**crkl (Crk-like protein), Danio rerio**

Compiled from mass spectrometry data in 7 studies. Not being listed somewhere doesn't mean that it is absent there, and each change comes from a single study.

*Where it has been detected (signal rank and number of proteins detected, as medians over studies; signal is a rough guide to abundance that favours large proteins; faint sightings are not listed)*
* PAC2 cells | #990 of 6400 (1 study)
* endothelial cells | #750 of 2000 (1 study)
* liver | #1700 of 5200 (1 study)
* ventricle | #2300 of 5000 (1 study)
* atrium | #2500 of 5300 (1 study)
* eye | #1900 of 2700 (1 study)
* larval trunk | #2900 of 5700 (1 study)
* sperm | #2700 of 4700 (1 study)